== Phosphatidylinositol-glycan-specific phospholipase D (GPLD1) in Macaca mulatta [F7H5Q6] ==

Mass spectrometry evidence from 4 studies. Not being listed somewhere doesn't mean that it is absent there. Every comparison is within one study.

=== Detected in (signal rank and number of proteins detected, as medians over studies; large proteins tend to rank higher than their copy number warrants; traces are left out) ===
• cerebrospinal fluid — no. 510 of 750 (1 study)
• aortic arch — no. 2100 of 4800 (1 study)
• femoral vein — no. 1700 of 3300 (1 study)
• spleen — no. 2900 of 6400 (1 study)
• facial skin — no. 2300 of 3400 (1 study)
• thyroid gland — no. 2700 of 5000 (1 study)
• lung — no. 3400 of 6200 (1 study)
• carotid artery — no. 2900 of 4500 (1 study)
• adrenal gland — no. 4000 of 7100 (1 study)
• pancreas — no. 3600 of 5300 (1 study)
• stomach — no. 4500 of 6600 (1 study)
• cecum — no. 4600 of 6500 (1 study)

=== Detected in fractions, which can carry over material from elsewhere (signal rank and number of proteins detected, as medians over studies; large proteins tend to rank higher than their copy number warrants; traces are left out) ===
• blood plasma, depleted of abundant proteins — no. 64 of 300 (1 study)

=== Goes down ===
• albumin-depleted amniotic fluid from pregnant rhesus macaques | gestation day 135 vs day 85 | 1.4x (n=7)